Cupriavidus necator hoxI Cyclic nucleotide-binding domain-containing protein

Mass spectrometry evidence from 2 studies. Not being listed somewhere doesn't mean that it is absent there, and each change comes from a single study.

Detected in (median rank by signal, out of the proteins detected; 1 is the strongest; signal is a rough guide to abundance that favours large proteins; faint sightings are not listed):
- cultured cells  rank 28 of 3100 (2 studies, 5 to 50)

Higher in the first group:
- Cupriavidus necator H16 strain 2071 autotrophic cultures | 5% CO2 vs 0.05% CO2 | 4.2-fold (n=3)

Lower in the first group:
- Cupriavidus necator H16 cells from substrate-limited chemostats | dilution rate 0.25 per h vs 0.05 per h, both fructose-limited | 7.5-fold (n=4)
- Cupriavidus necator H16 cells from substrate-limited chemostats | dilution rate 0.25 per h vs 0.05 per h, both formate-limited | 2.5-fold (n=4)